## Grb14, Growth factor receptor-bound protein 14 in Rattus norvegicus

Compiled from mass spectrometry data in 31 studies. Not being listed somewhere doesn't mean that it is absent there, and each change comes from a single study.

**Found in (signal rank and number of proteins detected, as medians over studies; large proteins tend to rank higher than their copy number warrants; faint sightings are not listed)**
- ovary; #830 of 2400 (1 study)
- heart; #1500 of 4200 (7 studies, 1200 to 2600)
- primitive heart tube; #2000 of 7100 (1 study)
- left ventricle; #1800 of 5400 (1 study)
- right ventricle; #1800 of 5300 (1 study)
- right atrium; #2200 of 5700 (1 study)
- heart left ventricle; #1700 of 3400 (3 studies, 1300 to 2300)
- heart ventricle; #1400 of 2100 (1 study)
- left atrium; #2300 of 5600 (1 study)
- liver; #1900 of 3600 (8 studies, middle half 1500 to 2300)
- brain; #1900 of 2800 (1 study)
- spinal cord; #3300 of 6200 (3 studies, 2400 to 4000)
- testis; #3400 of 5600 (1 study)
- cortical neurons; #3200 of 4700 (1 study)
- frontal cortex; #3300 of 4800 (1 study)
- cerebellar white matter; #3400 of 4900 (1 study)
- hippocampus; #5300 of 8500 (2 studies, 5200 to 5400)

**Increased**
- doxorubicin vs saline, in hearts of young Sprague-Dawley rats, males and females pooled: 1.8× (n=6)
- Rbm20 knockout vs wild type, in ventricular heart tissue of 3-week-old rats: 2.5× (n=8)
- Tbx18 transduction vs GFP transduction, in neonatal rat ventricular myocytes in culture: 1.5× (n=5)

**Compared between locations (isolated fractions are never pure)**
- left atrium vs left ventricle, in heart tissue of rats: 1.7× lower (n=3)
- skeletal muscle vs heart, in Rattus norvegicus: 2.6× lower (n=8, technical repeats)